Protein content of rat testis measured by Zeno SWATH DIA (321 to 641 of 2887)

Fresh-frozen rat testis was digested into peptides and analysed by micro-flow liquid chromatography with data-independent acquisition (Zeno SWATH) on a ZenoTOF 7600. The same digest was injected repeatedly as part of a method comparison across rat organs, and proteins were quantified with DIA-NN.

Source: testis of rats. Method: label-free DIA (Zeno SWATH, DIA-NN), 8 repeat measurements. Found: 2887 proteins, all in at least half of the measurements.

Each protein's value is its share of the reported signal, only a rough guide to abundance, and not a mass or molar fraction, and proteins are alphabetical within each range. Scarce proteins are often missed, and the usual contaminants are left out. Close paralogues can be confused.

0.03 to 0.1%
Acat1 (Acetyl-CoA acetyltransferase, mitochondrial); Acly (ATP-citrate synthase); Acp1 (Low molecular weight phosphotyrosine protein phosphatase); Acsl1 (Long-chain-fatty-acid--CoA ligase 1); Actg2 (Actin, gamma-enteric smooth muscle); Actl7b (Actin-like protein 7B); Actn4 (Alpha-actinin-4); Actr1a (Alpha-centractin); Adh1 (Alcohol dehydrogenase 1); Adh5 (Alcohol dehydrogenase class-3); Adk (Adenosine kinase).
Afm (Afamin); Ak2 (Adenylate kinase 2, mitochondrial); Akap12 (A-kinase anchor protein 12); Akr1b7 (Aldo-keto reductase family 1 member B7); Akr1e2 (1,5-anhydro-D-fructose reductase); Aldh6a1 (Methylmalonate-semialdehyde/malonate-semialdehyde dehydrogenase [acylating], mitochondrial); Aldh7a1 (Alpha-aminoadipic semialdehyde dehydrogenase); Anp32a (Acidic leucine-rich nuclear phosphoprotein 32 family member A); Anxa2 (Annexin A2); Anxa6 (Annexin A6); Ap2b1 (AP-2 complex subunit beta).
Apoa4 (Apolipoprotein A-IV); Apoe (Apolipoprotein E); Arf2 (ADP-ribosylation factor 2); Arhgdia (Rho GDP-dissociation inhibitor 1); Arl8b (ADP-ribosylation factor-like protein 8B); Armt1 (Damage-control phosphatase ARMT1); Asns (Asparagine synthetase [glutamine-hydrolyzing]); Atic (Bifunctional purine biosynthesis protein ATIC); Atox1 (Copper transport protein ATOX1); Atp2a2 (Sarcoplasmic/endoplasmic reticulum calcium ATPase 2); Atp5f1c (ATP synthase F(1) complex subunit gamma, mitochondrial).
Atp5f1d (ATP synthase F(1) complex subunit delta, mitochondrial); Atp5mf (ATP synthase F(0) complex subunit f, mitochondrial); Atp5pb (ATP synthase peripheral stalk subunit b, mitochondrial); Atp5pd (ATP synthase peripheral stalk subunit d, mitochondrial); Atp5pf (ATP synthase peripheral stalk subunit F6, mitochondrial); Banf1 (Barrier-to-autointegration factor); Bcat2 (Branched-chain-amino-acid aminotransferase, mitochondrial); Bgn (Biglycan); Blmh (Bleomycin hydrolase); Bpnt1 (3'(2'),5'-bisphosphate nucleotidase 1); Bsg (Basigin).
Cacybp (Calcyclin-binding protein); Calu (Calumenin); Capza2 (F-actin-capping protein subunit alpha-2); Capzb (F-actin-capping protein subunit beta); Carhsp1 (Calcium-regulated heat stable protein 1); Cavin1 (Caveolae-associated protein 1); Cby2 (Protein chibby homolog 2); Cd36 (Platelet glycoprotein 4); Cdc42 (Cell division control protein 42 homolog); Ces1c (Carboxylesterase 1C); Cirbp (Cold-inducible RNA-binding protein).
Ckb (Creatine kinase B-type); Coro1b (Coronin-1B); Cox7a2 (Cytochrome c oxidase subunit 7A2, mitochondrial); Cp (Ceruloplasmin); Cpt2 (Carnitine O-palmitoyltransferase 2, mitochondrial); Crat (Carnitine O-acetyltransferase); Creld2 (Protein disulfide isomerase Creld2); Crip1 (Cysteine-rich protein 1); Crp (C-reactive protein); Csnk2b (Casein kinase II subunit beta); Ctsd (Cathepsin D).
Cul3 (Cullin-3); Cyct (Cytochrome c, testis-specific); Cyp17a1 (Steroid 17-alpha-hydroxylase/17,20 lyase); Dctn2 (Dynactin subunit 2); Ddah1 (N(G),N(G)-dimethylarginine dimethylaminohydrolase 1); Ddb1 (DNA damage-binding protein 1); Ddost (Dolichyl-diphosphooligosaccharide--protein glycosyltransferase 48 kDa subunit); Ddx1 (ATP-dependent RNA helicase DDX1); Ddx39a (ATP-dependent RNA helicase DDX39A); Ddx4 (Probable ATP-dependent RNA helicase DDX4); Decr1 (2,4-dienoyl-CoA reductase [(3E)-enoyl-CoA-producing], mitochondrial).
Dlst (Dihydrolipoyllysine-residue succinyltransferase component of 2-oxoglutarate dehydrogenase complex, mitochondrial); Dnaaf1 (Dynein axonemal assembly factor 1); Dnah12 (Dynein axonemal heavy chain 12); Dnaja1 (DnaJ homolog subfamily A member 1); Dnaja2 (DnaJ homolog subfamily A member 2); Dnali1 (Axonemal dynein light intermediate polypeptide 1); Dnm2 (Dynamin-2); Dpep1 (Dipeptidase 1); Dpysl2 (Dihydropyrimidinase-related protein 2); Drap1 (Dr1-associated corepressor); Eci1 (Enoyl-CoA delta isomerase 1, mitochondrial).
Eif2s1 (Eukaryotic translation initiation factor 2 subunit 1); Eif4a3 (Eukaryotic initiation factor 4A-III); Eif4e (Eukaryotic translation initiation factor 4E); Eif6 (Eukaryotic translation initiation factor 6); Elavl1 (ELAV-like protein 1); Elob (Elongin-B); Eloc (Elongin-C); Eno3 (Beta-enolase); Ephx1 (Epoxide hydrolase 1); Erlin2 (Erlin-2); Etf1 (Eukaryotic peptide chain release factor subunit 1).
Etfa (Electron transfer flavoprotein subunit alpha, mitochondrial); Fau (Small ribosomal subunit protein eS30); Fbln5 (Fibulin-5); Fga (Fibrinogen alpha chain); Fgb (Fibrinogen beta chain); Fgg (Fibrinogen gamma chain); Fkbp4 (Peptidyl-prolyl cis-trans isomerase FKBP4); Fth1 (Ferritin heavy chain); Fuca1 (Tissue alpha-L-fucosidase); Gapdhs (Glyceraldehyde-3-phosphate dehydrogenase, testis-specific); Gars1 (Glycine--tRNA ligase).
Gc (Vitamin D-binding protein); Gda (Guanine deaminase); Git1 (ARF GTPase-activating protein GIT1); Gk (Glycerol kinase); Glb1l3 (Beta-galactosidase-1-like protein 3); Glod4 (Glyoxalase domain-containing protein 4); Gnb1 (Guanine nucleotide-binding protein G(I)/G(S)/G(T) subunit beta-1); Gnb2 (Guanine nucleotide-binding protein G(I)/G(S)/G(T) subunit beta-2); Gpd1 (Glycerol-3-phosphate dehydrogenase [NAD(+)], cytoplasmic); Gpd2 (Glycerol-3-phosphate dehydrogenase, mitochondrial); Gps1 (COP9 signalosome complex subunit 1).
Gsta1 (Glutathione S-transferase alpha-1); Gstp1 (Glutathione S-transferase P); H2az1 (Histone H2A.Z); Hadh (Hydroxyacyl-coenzyme A dehydrogenase, mitochondrial); Hao2 (2-Hydroxyacid oxidase 2); Hdgf (Hepatoma-derived growth factor); Hk1 (Hexokinase-1); Hmox2 (Heme oxygenase 2); Hnrnpa1 (Heterogeneous nuclear ribonucleoprotein A1); Hp (Haptoglobin); Hrg (Histidine-rich glycoprotein).
Hsd11b1 (11-beta-hydroxysteroid dehydrogenase 1); Hsd17b4 (Peroxisomal multifunctional enzyme type 2); Hsd3b5 (NADPH-dependent 3-keto-steroid reductase Hsd3b5); Hspa1a/Hspa1b (Heat shock 70 kDa protein 1A); Hspa4 (Heat shock 70 kDa protein 4); Iah1 (Isoamyl acetate-hydrolyzing esterase 1 homolog); Idh1 (Isocitrate dehydrogenase [NADP] cytoplasmic); Igh-1a (Ig gamma-2B chain C region); Ilf3 (Interleukin enhancer-binding factor 3); Immt (MICOS complex subunit Mic60); Impa1 (Inositol monophosphatase 1).
Irgc (Interferon-inducible GTPase 5); Kars1 (Lysine--tRNA ligase); Khsrp (Far upstream element-binding protein 2); Krt8 (Keratin, type II cytoskeletal 8); Lamp1 (Lysosome-associated membrane glycoprotein 1); Lap3 (Cytosol aminopeptidase); Lmna (Prelamin-A/C); Lpp (Lipoma-preferred partner homolog); Lrrc34 (Leucine-rich repeat-containing protein 34); Lrrc46 (Leucine-rich repeat-containing protein 46); Lrrc59 (Leucine-rich repeat-containing protein 59).
Lrrc7 (Leucine-rich repeat-containing protein 7); Macroh2a1 (Core histone macro-H2A.1); Manf (Mesencephalic astrocyte-derived neurotrophic factor); Mapk3 (Mitogen-activated protein kinase 3); Mapre1 (Microtubule-associated protein RP/EB family member 1); Mat2a (S-adenosylmethionine synthase isoform type-2); Matr3 (Matrin-3); Mesd (LRP chaperone MESD); Mlec (Malectin); Mpc2 (Mitochondrial pyruvate carrier 2); Mpi (Mannose-6-phosphate isomerase).
Msn (Moesin); Myh10 (Myosin-10); Myh9 (Myosin-9); Nap1l1 (Nucleosome assembly protein 1-like 1); Nap1l4 (Nucleosome assembly protein 1-like 4); Ndufv2 (NADH dehydrogenase [ubiquinone] flavoprotein 2, mitochondrial); Nefm (Neurofilament medium polypeptide); Nono (Non-POU domain-containing octamer-binding protein); Nsfl1c (NSFL1 cofactor p47); Nutf2 (Nuclear transport factor 2); Ola1 (Obg-like ATPase 1).
Oscp1 (Protein OSCP1); Otub1 (Ubiquitin thioesterase OTUB1); Pa2g4 (Proliferation-associated protein 2G4); Pabpn1l (Embryonic polyadenylate-binding protein 2); Pafah1b1 (Platelet-activating factor acetylhydrolase IB subunit alpha); Pafah1b2 (Platelet-activating factor acetylhydrolase IB subunit alpha2); Pcmt1 (Protein-L-isoaspartate(D-aspartate) O-methyltransferase); Pdcd6ip (Programmed cell death 6-interacting protein); Pdha2 (Pyruvate dehydrogenase E1 component subunit alpha, testis-specific form, mitochondrial); Pdia6 (Protein disulfide-isomerase A6); Pdilt (Protein disulfide-isomerase-like protein of the testis).
Pea15 (Astrocytic phosphoprotein PEA-15); Pgam2 (Phosphoglycerate mutase 2); Pgd (6-phosphogluconate dehydrogenase, decarboxylating); Pgls (6-phosphogluconolactonase); Pgrmc1 (Membrane-associated progesterone receptor component 1); Phb2 (Prohibitin-2); Pnp (Purine nucleoside phosphorylase); Ppid (Peptidyl-prolyl cis-trans isomerase D); Ppp1cb (Serine/threonine-protein phosphatase PP1-beta catalytic subunit); Ppp1cc (Serine/threonine-protein phosphatase PP1-gamma catalytic subunit); Ppp1r7 (Protein phosphatase 1 regulatory subunit 7).
Ppp2r1b (Serine/threonine-protein phosphatase 2A 65 kDa regulatory subunit A beta isoform); Ppp4r1 (Serine/threonine-protein phosphatase 4 regulatory subunit 1); Prdx5 (Peroxiredoxin-5, mitochondrial); Prelp (Prolargin); Prkar1a (cAMP-dependent protein kinase type I-alpha regulatory subunit); Prkar2a (cAMP-dependent protein kinase type II-alpha regulatory subunit); Prpf19 (Pre-mRNA-processing factor 19); Prps1 (Ribose-phosphate pyrophosphokinase 1); Psap (Prosaposin); Psma3 (Proteasome subunit alpha type-3); Psma5 (Proteasome subunit alpha type-5).
Psma6 (Proteasome subunit alpha type-6); Psma7 (Proteasome subunit alpha type-7); Psmb2 (Proteasome subunit beta type-2); Psmb3 (Proteasome subunit beta type-3); Psmb4 (Proteasome subunit beta type-4); Psmb5 (Proteasome subunit beta type-5); Psmb6 (Proteasome subunit beta type-6); Psmb7 (Proteasome subunit beta type-7); Psmc1 (26S proteasome regulatory subunit 4); Psmc2 (26S proteasome regulatory subunit 7); Psmc3 (26S proteasome regulatory subunit 6A).
Psmc4 (26S proteasome regulatory subunit 6B); Psmc5 (26S proteasome regulatory subunit 8); Psmd10 (26S proteasome non-ATPase regulatory subunit 10); Psmd11 (26S proteasome non-ATPase regulatory subunit 11); Psmd13 (26S proteasome non-ATPase regulatory subunit 13); Psmd2 (26S proteasome non-ATPase regulatory subunit 2); Psme1 (Proteasome activator complex subunit 1); Ptbp1 (Polypyrimidine tract-binding protein 1); Ptbp2 (Polypyrimidine tract-binding protein 2); Ptms (Parathymosin); Qdpr (Dihydropteridine reductase).
Rab18 (Ras-related protein Rab-18); Rab2a (Ras-related protein Rab-2A); Rab5a (Ras-related protein Rab-5A); Rab7a (Ras-related protein Rab-7a); Rac1 (Ras-related C3 botulinum toxin substrate 1); Rala (Ras-related protein Ral-A); Rbbp7 (Histone-binding protein RBBP7); Rbp1 (Retinol-binding protein 1); Reep6 (Receptor expression-enhancing protein 6); Rhoa (Transforming protein RhoA); Rida (2-iminobutanoate/2-iminopropanoate deaminase).
Rnh1 (Ribonuclease inhibitor); Rnpep (Aminopeptidase B); Ropn1 (Ropporin-1); Rpl15 (Large ribosomal subunit protein eL15); Rpl17 (Large ribosomal subunit protein uL22); Rpl19 (Large ribosomal subunit protein eL19); Rpl21 (Large ribosomal subunit protein eL21); Rpl22 (Large ribosomal subunit protein eL22); Rpl23 (Large ribosomal subunit protein uL14); Rpl27a (Large ribosomal subunit protein uL15); Rpl3 (Large ribosomal subunit protein uL3).
Rpl30 (Large ribosomal subunit protein eL30); Rpl31 (Large ribosomal subunit protein eL31); Rpl32 (Large ribosomal subunit protein eL32); Rpl36 (Large ribosomal subunit protein eL36); Rpl7 (Large ribosomal subunit protein uL30); Rpn1 (Dolichyl-diphosphooligosaccharide--protein glycosyltransferase subunit 1); Rpn2 (Dolichyl-diphosphooligosaccharide--protein glycosyltransferase subunit 2); Rps11 (Small ribosomal subunit protein uS17); Rps14 (Small ribosomal subunit protein uS11); Rps23 (Small ribosomal subunit protein uS12); Rps27 (Small ribosomal subunit protein eS27).
Rps28 (Small ribosomal subunit protein eS28); Rps4x (Small ribosomal subunit protein eS4); Rps7 (Small ribosomal subunit protein eS7); Rtcb (RNA-splicing ligase RtcB homolog); Safb (Scaffold attachment factor B1); Sar1b (Small COPII coat GTPase SAR1B); Sarnp (SAP domain-containing ribonucleoprotein); Scp2 (Sterol carrier protein 2); Sdhb (Succinate dehydrogenase [ubiquinone] iron-sulfur subunit, mitochondrial); Septin2 (Septin-2); Septin7 (Septin-7).
Serpina6 (Corticosteroid-binding globulin); Serpinh1 (Serpin H1); Set (Protein SET); Slc19a1 (Reduced folate transporter); Slc27a1 (Long-chain fatty acid transport protein 1); Slc3a2 (Amino acid transporter heavy chain SLC3A2); Sncb (Beta-synuclein); Snrpb (Small nuclear ribonucleoprotein-associated protein B); Sod2 (Superoxide dismutase [Mn], mitochondrial); Sord (Sorbitol dehydrogenase); Spam1 (Hyaluronidase PH-20).
Spata20 (Spermatogenesis-associated protein 20); Spata6 (Spermatogenesis-associated protein 6); Spink2 (Serine protease inhibitor Kazal-type 2); Ssb (Lupus La protein homolog); Ssr1 (Translocon-associated protein subunit alpha); Sub1 (Activated RNA polymerase II transcriptional coactivator p15); Sugt1 (Protein SGT1 homolog); Sumo2 (Small ubiquitin-related modifier 2); Taldo1 (Transaldolase); Timm13 (Mitochondrial import inner membrane translocase subunit Tim13); Tmed10 (Transmembrane emp24 domain-containing protein 10).
Tmed2 (Transmembrane emp24 domain-containing protein 2); Tomm34 (Mitochondrial import receptor subunit TOM34); Tpm2 (Tropomyosin beta chain); Tpm4 (Tropomyosin alpha-4 chain); Tpp2 (Tripeptidyl-peptidase 2); Tst (Thiosulfate sulfurtransferase); Tuba3a (Tubulin alpha-3 chain); Tufm (Elongation factor Tu, mitochondrial); Txndc12 (Thioredoxin domain-containing protein 12); Ube2d2b (Ubiquitin-conjugating enzyme E2 D2B); Ube2i (SUMO-conjugating enzyme UBC9).
Ube2v2 (Ubiquitin-conjugating enzyme E2 variant 2); Ugt1a6 (UDP-glucuronosyltransferase 1A6); Uqcrc1 (Cytochrome b-c1 complex subunit 1, mitochondrial); Uqcrc2 (Cytochrome b-c1 complex subunit 2, mitochondrial); Uqcrfs1 (Cytochrome b-c1 complex subunit Rieske, mitochondrial); Usp7 (Ubiquitin carboxyl-terminal hydrolase 7); Vars1 (Valine--tRNA ligase); Vat1 (Synaptic vesicle membrane protein VAT-1 homolog); Vcl (Vinculin); Vdac1 (Non-selective voltage-gated ion channel VDAC1); Wdr1 (WD repeat-containing protein 1).
Xpo1 (Exportin-1); Ywhah (14-3-3 protein eta).